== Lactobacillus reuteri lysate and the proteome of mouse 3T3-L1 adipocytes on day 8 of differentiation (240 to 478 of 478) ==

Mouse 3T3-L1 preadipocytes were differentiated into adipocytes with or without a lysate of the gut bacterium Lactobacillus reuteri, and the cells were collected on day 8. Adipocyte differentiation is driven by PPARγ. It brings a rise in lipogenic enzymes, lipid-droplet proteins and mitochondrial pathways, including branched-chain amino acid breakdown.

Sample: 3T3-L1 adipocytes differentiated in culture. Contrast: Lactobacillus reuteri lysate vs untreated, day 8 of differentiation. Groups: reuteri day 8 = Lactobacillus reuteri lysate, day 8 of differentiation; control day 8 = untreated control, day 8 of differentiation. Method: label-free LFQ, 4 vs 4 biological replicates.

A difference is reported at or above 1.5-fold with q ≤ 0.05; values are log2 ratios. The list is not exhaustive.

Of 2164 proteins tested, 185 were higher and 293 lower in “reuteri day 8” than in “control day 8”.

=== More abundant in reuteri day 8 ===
gene_name	protein_name	log2_fold_change
Cuta	Protein CutA	+0.7
Jak1	Tyrosine-protein kinase JAK1	+0.7
Vcan	Versican core protein	+0.7
Nxn	Nucleoredoxin	+0.7
Plscr3	Phospholipid scramblase 3	+0.7
Lgmn	Legumain	+0.7
Hmga1	High mobility group protein HMG-I/HMG-Y	+0.7
Serpinb1a	Leukocyte elastase inhibitor A	+0.7
Irgm1	Immunity-related GTPase family M protein 1	+0.7
Ssrp1	FACT complex subunit SSRP1	+0.7
Abracl	Costars family protein ABRACL	+0.7
Cndp2	Cytosolic non-specific dipeptidase	+0.7
Scpep1	Retinoid-inducible serine carboxypeptidase	+0.7
Heatr3	HEAT repeat-containing protein 3	+0.7
Crtap	Cartilage-associated protein	+0.7
Spg21	Maspardin	+0.7
Gpc1	Glypican-1	+0.7
Abi1	Abl interactor 1	+0.7
Gba1	Lysosomal acid glucosylceramidase	+0.7
Ap3d1	AP-3 complex subunit delta-1	+0.7
Igf2bp2	Insulin-like growth factor 2 mRNA-binding protein 2	+0.7
Ttyh3	Protein tweety homolog 3	+0.7
Mrto4	mRNA turnover protein 4 homolog	+0.7
Colgalt1	Procollagen galactosyltransferase 1	+0.7
Usp4	Ubiquitin carboxyl-terminal hydrolase 4	+0.7
Gnb1	Guanine nucleotide-binding protein G(I)/G(S)/G(T) subunit beta-1	+0.7
Clic1	Chloride intracellular channel protein 1	+0.7
P4hb	Protein disulfide-isomerase	+0.7
Maoa	Amine oxidase [flavin-containing] A	+0.7
Snx9	Sorting nexin-9	+0.7
Epdr1	Mammalian ependymin-related protein 1	+0.7
Pcmt1	Protein-L-isoaspartate(D-aspartate) O-methyltransferase	+0.7
Pus7	Pseudouridylate synthase 7 homolog	+0.7
Rcn3	Reticulocalbin-3	+0.6
Myo5a	Unconventional myosin-Va	+0.6
Eno1	Alpha-enolase	+0.6
Ppp1cc	Serine/threonine-protein phosphatase PP1-gamma catalytic subunit	+0.6
Macrod1	ADP-ribose glycohydrolase MACROD1	+0.6
Map2k1	Dual specificity mitogen-activated protein kinase kinase 1	+0.6
Ostf1	Osteoclast-stimulating factor 1	+0.6
Sars1	Serine--tRNA ligase, cytoplasmic	+0.6
Acy1	Aminoacylase-1	+0.6
Prdx5	Peroxiredoxin-5, mitochondrial	+0.6
Bsg	Basigin	+0.6
Ap1g1	AP-1 complex subunit gamma-1	+0.6
Anxa3	Annexin A3	+0.6
Msn	Moesin	+0.6
Fkbp10	Peptidyl-prolyl cis-trans isomerase FKBP10	+0.6
Colec12	Collectin-12	+0.6
B2m	Beta-2-microglobulin	+0.6
Efhd2/Efhd1	EF-hand domain-containing protein D2	+0.6
Uap1l1	UDP-N-acetylhexosamine pyrophosphorylase-like protein 1	+0.6
Scarb2	Lysosome membrane protein 2	+0.6
Fn1	Fibronectin	+0.6
Atp6v1e1	V-type proton ATPase subunit E 1	+0.6
Uggt1	UDP-glucose:glycoprotein glucosyltransferase 1	+0.6
Cstb	Cystatin-B	+0.6
Pfkl	ATP-dependent 6-phosphofructokinase, liver type	+0.6
Map1lc3b/Map1lc3a	Microtubule-associated protein 1 light chain 3 beta	+0.6
Sfxn3	Sideroflexin-3	+0.6
Pitpna	Phosphatidylinositol transfer protein alpha isoform	+0.6
Tcirg1	V-type proton ATPase subunit a	+0.6
Gatd1	Glutamine amidotransferase-like class 1 domain-containing protein 1	+0.6
Lin7c	Protein lin-7 homolog C	+0.6
Nae1	NEDD8-activating enzyme E1 regulatory subunit	+0.6
Arfgap3	ADP-ribosylation factor GTPase-activating protein 3	+0.6
Ppid	Peptidyl-prolyl cis-trans isomerase D	+0.6

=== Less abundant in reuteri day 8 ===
gene	name	log2_fold_change
Dhrs4	Dehydrogenase/reductase SDR family member 4	-1.1
Cycs	Cytochrome c, somatic	-1.0
Mpc2	Mitochondrial pyruvate carrier 2	-1.0
Acaa2	3-ketoacyl-CoA thiolase, mitochondrial	-1.0
Echs1	Enoyl-CoA hydratase, mitochondrial	-1.0
Tnpo3	Transportin-3	-1.0
Sdha	Succinate dehydrogenase [ubiquinone] flavoprotein subunit, mitochondrial	-1.0
Aco2	Aconitate hydratase, mitochondrial	-1.0
Uqcrq	Cytochrome b-c1 complex subunit 8	-1.0
Zfr	Zinc finger RNA-binding protein	-1.0
Pdhb	Pyruvate dehydrogenase E1 component subunit beta, mitochondrial	-1.0
Ptcd3	Small ribosomal subunit protein mS39	-1.0
Stom	Stomatin	-1.0
Chchd3	MICOS complex subunit Mic19	-1.0
Decr1	2,4-dienoyl-CoA reductase [(3E)-enoyl-CoA-producing], mitochondrial	-1.0
Sdhb	Succinate dehydrogenase [ubiquinone] iron-sulfur subunit, mitochondrial	-1.0
Clybl	Citramalyl-CoA lyase, mitochondrial	-1.0
Bzw1	eIF5-mimic protein 2	-1.0
Hsd17b4	Peroxisomal multifunctional enzyme type 2	-1.0
Mrrf	Ribosome-recycling factor, mitochondrial	-1.0
Etfa	Electron transfer flavoprotein subunit alpha, mitochondrial	-1.0
Timm50	Mitochondrial import inner membrane translocase subunit TIM50	-1.0
Gale	UDP-glucose 4-epimerase	-1.0
Suclg1	Succinate--CoA ligase [ADP/GDP-forming] subunit alpha, mitochondrial	-1.0
Lpcat3	Lysophospholipid acyltransferase 5	-1.0
Etfb	Electron transfer flavoprotein subunit beta	-1.0
Atl2/Atl1	Atlastin-2	-1.0
Mtarc2	Mitochondrial amidoxime reducing component 2	-1.0
Atp5pb	ATP synthase peripheral stalk subunit b, mitochondrial	-0.9
Mrps35	Small ribosomal subunit protein mS35	-0.9
Phb2	Prohibitin-2	-0.9
Taldo1	Transaldolase	-0.9
Cpt2	Carnitine O-palmitoyltransferase 2, mitochondrial	-0.9
Fhl1	Four and a half LIM domains protein 1	-0.9
Atp5f1d	ATP synthase F(1) complex subunit delta, mitochondrial	-0.9
Mdh1	Malate dehydrogenase, cytoplasmic	-0.9
Sucla2	Succinate--CoA ligase [ADP-forming] subunit beta, mitochondrial	-0.9
Rhot1	Mitochondrial Rho GTPase 1	-0.9
Ndufb5	NADH dehydrogenase [ubiquinone] 1 beta subcomplex subunit 5, mitochondrial	-0.9
Mgst1	Microsomal glutathione S-transferase 1	-0.9
Bag1	BAG family molecular chaperone regulator 1	-0.9
Tufm	Elongation factor Tu, mitochondrial	-0.9
Dlat	Dihydrolipoyllysine-residue acetyltransferase component of pyruvate dehydrogenase complex, mitochondrial	-0.9
Igf2r	Cation-independent mannose-6-phosphate receptor	-0.9
Pcca	Propionyl-CoA carboxylase alpha chain, mitochondrial	-0.9
Hspd1	60 kDa heat shock protein, mitochondrial	-0.9
Acadsb	Short/branched chain specific acyl-CoA dehydrogenase, mitochondrial	-0.9
Me1	NADP-dependent malic enzyme	-0.9
Ndufb9	NADH dehydrogenase [ubiquinone] 1 beta subcomplex subunit 9	-0.9
Hadha	Trifunctional enzyme subunit alpha, mitochondrial	-0.9
Acly	ATP-citrate synthase	-0.9
Marchf5	E3 ubiquitin-protein ligase MARCHF5	-0.9
Pygb	Glycogen phosphorylase, brain form	-0.9
Mcat	Malonyl-CoA-acyl carrier protein transacylase, mitochondrial	-0.9
Acat2	Acetyl-CoA acetyltransferase, cytosolic	-0.9
Cox17	Cytochrome c oxidase copper chaperone	-0.9
Alad	Delta-aminolevulinic acid dehydratase	-0.9
Akr7a2	Aflatoxin B1 aldehyde reductase member 2	-0.9
Ndufa2	NADH dehydrogenase [ubiquinone] 1 alpha subcomplex subunit 2	-0.9
Taco1	Translational activator of cytochrome c oxidase 1	-0.9
Mpc1	Mitochondrial pyruvate carrier 1	-0.9
Afg3l2	Mitochondrial inner membrane m-AAA protease component AFG3L2	-0.9
Atp5f1c	ATP synthase F(1) complex subunit gamma, mitochondrial	-0.9
Mecr	Enoyl-[acyl-carrier-protein] reductase, mitochondrial	-0.9
Reep6	Receptor expression-enhancing protein 6	-0.9
Cyc1	Cytochrome c1, heme protein, mitochondrial	-0.9
Ak2	Adenylate kinase 2, mitochondrial	-0.9
Tsfm	Elongation factor Ts, mitochondrial	-0.9
Acat1	Acetyl-CoA acetyltransferase, mitochondrial	-0.9
Dlst	Dihydrolipoyllysine-residue succinyltransferase component of 2-oxoglutarate dehydrogenase complex, mitochondrial	-0.9
Fdps	Farnesyl pyrophosphate synthase	-0.9
Gatd3	Glutamine amidotransferase-like class 1 domain-containing protein 3, mitochondrial	-0.9
Idh3g	Isocitrate dehydrogenase [NAD] subunit gamma 1, mitochondrial	-0.9
Slc25a5	ADP/ATP translocase 2	-0.8
Ndufb3	NADH dehydrogenase [ubiquinone] 1 beta subcomplex subunit 3	-0.8
Atp5pf	ATP synthase peripheral stalk subunit F6, mitochondrial	-0.8
Ywhag	14-3-3 protein gamma	-0.8
Atp5me	ATP synthase F(0) complex subunit e, mitochondrial	-0.8
Pccb	Propionyl-CoA carboxylase beta chain, mitochondrial	-0.8
Plcb1	1-phosphatidylinositol 4,5-bisphosphate phosphodiesterase beta-1	-0.8
Uqcrc2	Cytochrome b-c1 complex subunit 2, mitochondrial	-0.8
Cav1	Caveolin-1	-0.8
Immt	MICOS complex subunit Mic60	-0.8
Ehd2	EH domain-containing protein 2	-0.8
Pdha1	Pyruvate dehydrogenase E1 component subunit alpha, somatic form, mitochondrial	-0.8
Gpd1l	Glycerol-3-phosphate dehydrogenase 1-like protein	-0.8
Cav2	Caveolin-2	-0.8
Clic4	Chloride intracellular channel protein 4	-0.8
Luc7l2	Putative RNA-binding protein Luc7-like 2	-0.8
Letm1	Mitochondrial proton/calcium exchanger protein	-0.8
Bphl	Serine hydrolase BPHL	-0.8
Pmpcb	Mitochondrial-processing peptidase subunit beta	-0.8
Pex19	Peroxisomal biogenesis factor 19	-0.8
Opa1	Dynamin-like GTPase OPA1, mitochondrial	-0.8
Tomm70	Mitochondrial import receptor subunit TOM70	-0.8
Aacs	Acetoacetyl-CoA synthetase	-0.8
Grpel1	GrpE protein homolog 1, mitochondrial	-0.8
Dglucy	D-glutamate cyclase, mitochondrial	-0.8
Sfxn1	Sideroflexin-1	-0.8
Timm44	Mitochondrial import inner membrane translocase subunit TIM44	-0.8
Glrx5	Glutaredoxin-related protein 5, mitochondrial	-0.8
Hint2	Adenosine 5'-monophosphoramidase HINT2	-0.8
Ndufb11	NADH dehydrogenase [ubiquinone] 1 beta subcomplex subunit 11, mitochondrial	-0.8
Cyb5b	Cytochrome b5 type B	-0.8
Gstk1	Glutathione S-transferase kappa 1	-0.8
Aco1	Cytoplasmic aconitate hydratase	-0.8
Atp5f1b	ATP synthase F(1) complex catalytic subunit beta, mitochondrial	-0.8
Ddt	D-dopachrome decarboxylase	-0.8
Anxa8	Annexin A8	-0.8
Eci1	Enoyl-CoA delta isomerase 1, mitochondrial	-0.8
Ppp2r1b	Serine/threonine-protein phosphatase 2A 65 kDa regulatory subunit A beta isoform	-0.8
Ndufb10	NADH dehydrogenase [ubiquinone] 1 beta subcomplex subunit 10	-0.7
Abcd3	ATP-binding cassette sub-family D member 3	-0.7
Prkar1a	cAMP-dependent protein kinase type I-alpha regulatory subunit	-0.7
Atp5mk	ATP synthase F(0) complex subunit k, mitochondrial	-0.7
Gpc4	Glypican-4	-0.7
Q91V76	Ester hydrolase C11orf54 homolog	-0.7
Trap1	Heat shock protein 75 kDa, mitochondrial	-0.7
Cbr1	Carbonyl reductase [NADPH] 1	-0.7
Coq9	Ubiquinone biosynthesis protein COQ9, mitochondrial	-0.7
Poldip2	Polymerase delta-interacting protein 2	-0.7
Ech1	Delta(3,5)-Delta(2,4)-dienoyl-CoA isomerase, mitochondrial	-0.7
Atp5mg	ATP synthase F(0) complex subunit g, mitochondrial	-0.7
Fam136a	Protein FAM136A	-0.7
Dld	Dihydrolipoyl dehydrogenase, mitochondrial	-0.7
Ndufab1	Acyl carrier protein, mitochondrial	-0.7
Gcsh	Glycine cleavage system H protein, mitochondrial	-0.7
Acadl	Long-chain specific acyl-CoA dehydrogenase, mitochondrial	-0.7
Atad3a	ATPase family AAA domain-containing protein 3A	-0.7
Cbr2	Carbonyl reductase [NADPH] 2	-0.7
Mavs	Mitochondrial antiviral-signaling protein	-0.7
Nup93	Nuclear pore complex protein Nup93	-0.7
Ndufa10	NADH dehydrogenase [ubiquinone] 1 alpha subcomplex subunit 10, mitochondrial	-0.7
Yars2/Gatb	Tyrosine--tRNA ligase, mitochondrial	-0.7
Cbr3	Carbonyl reductase [NADPH] 3	-0.7
Sod1	Superoxide dismutase [Cu-Zn]	-0.7
Cat	Catalase	-0.7
Timm8b	Mitochondrial import inner membrane translocase subunit Tim8 B	-0.7
Mat2a	S-adenosylmethionine synthase isoform type-2	-0.7
Uqcrc1	Cytochrome b-c1 complex subunit 1, mitochondrial	-0.7
Uqcrb	Cytochrome b-c1 complex subunit 7	-0.7
Atp5pd	ATP synthase peripheral stalk subunit d, mitochondrial	-0.7
Ppp1r3d	Protein phosphatase 1 regulatory subunit	-0.7
Ndufb4	NADH dehydrogenase [ubiquinone] 1 beta subcomplex subunit 4	-0.7
Ogdh	2-oxoglutarate dehydrogenase complex component E1	-0.7
Hspe1	10 kDa heat shock protein, mitochondrial	-0.7
Cavin1	Caveolae-associated protein 1	-0.6
Ndufa6	NADH dehydrogenase [ubiquinone] 1 alpha subcomplex subunit 6	-0.6
Pex16	Peroxisomal membrane protein PEX16	-0.6
Timm8a1	Mitochondrial import inner membrane translocase subunit Tim8 A	-0.6
Fkbp8	Peptidyl-prolyl cis-trans isomerase FKBP8	-0.6
Phb1	Prohibitin 1	-0.6
Gsta4	Glutathione S-transferase A4	-0.6
Samm50	Sorting and assembly machinery component 50 homolog	-0.6
Timm9	Mitochondrial import inner membrane translocase subunit Tim9	-0.6
Atp5po	ATP synthase peripheral stalk subunit OSCP, mitochondrial	-0.6
Cluh	Clustered mitochondria protein homolog	-0.6
Dnaja3	DnaJ homolog subfamily A member 3, mitochondrial	-0.6
Ndufs2	NADH dehydrogenase [ubiquinone] iron-sulfur protein 2, mitochondrial	-0.6
Ptn	Pleiotrophin	-0.6
Aldh2	Aldehyde dehydrogenase, mitochondrial	-0.6
Oxct1	Succinyl-CoA:3-ketoacid coenzyme A transferase 1, mitochondrial	-0.6
Pex14	Peroxisomal membrane protein PEX14	-0.6
Aifm1	Apoptosis-inducing factor 1, mitochondrial	-0.6
Atp5f1a	ATP synthase F(1) complex subunit alpha, mitochondrial	-0.6
Tpm1	Tropomyosin alpha-1 chain	-0.6
Mrpl15	Large ribosomal subunit protein uL15m	-0.6
Emc2	ER membrane protein complex subunit 2	-0.6
Ndufa9	NADH dehydrogenase [ubiquinone] 1 alpha subcomplex subunit 9, mitochondrial	-0.6
Ppp1r2	Protein phosphatase inhibitor 2	-0.6
Cox5b	Cytochrome c oxidase subunit 5B, mitochondrial	-0.6
Iars2	Isoleucine--tRNA ligase, mitochondrial	-0.6